# Human serum versus standard medium in SK-BR-3 breast cancer cells: whole-cell proteome

SK-BR-3 is a HER2-amplified human breast cancer cell line normally grown with fetal bovine serum. Here the medium was supplemented for 48 h with 5% serum from healthy human donors and compared with untreated cells. Human serum contains growth factors and other components that can interfere with HER2-targeted drugs in culture.

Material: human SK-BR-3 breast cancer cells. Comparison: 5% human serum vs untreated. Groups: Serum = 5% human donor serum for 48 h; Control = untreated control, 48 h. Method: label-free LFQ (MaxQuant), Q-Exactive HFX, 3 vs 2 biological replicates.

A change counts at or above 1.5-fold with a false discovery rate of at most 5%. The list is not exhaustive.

Of 3012 proteins compared, 3 were higher and none lower in “Serum” than in “Control”.

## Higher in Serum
Gene name	Name	Fold change	Same direction in
IVL	Involucrin	2.3x	3/3
TXNRD1	Thioredoxin reductase 1, cytoplasmic	1.7x	3/3
GLRX	Glutaredoxin-1	1.6x	3/3

Involucrin, a marker of squamous-type differentiation, and the redox enzymes thioredoxin reductase 1 and glutaredoxin-1 are higher with human serum on its own.